== At1g22970/F19G10_8 (At1g22970), Arabidopsis thaliana [O23126] ==

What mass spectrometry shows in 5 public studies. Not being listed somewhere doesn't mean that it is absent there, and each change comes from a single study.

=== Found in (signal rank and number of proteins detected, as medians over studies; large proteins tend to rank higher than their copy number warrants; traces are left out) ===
mature pollen; rank 2400 of 3700 (1 study)
whole plant; rank 4100 of 10000 (1 study)
seedling; rank 3600 of 6100 (1 study)
seed; rank 4900 of 7800 (1 study)

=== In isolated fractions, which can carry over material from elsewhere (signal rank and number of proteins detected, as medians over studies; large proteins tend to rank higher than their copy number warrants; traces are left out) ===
cell suspension culture, soluble fraction; rank 1400 of 6000 (1 study)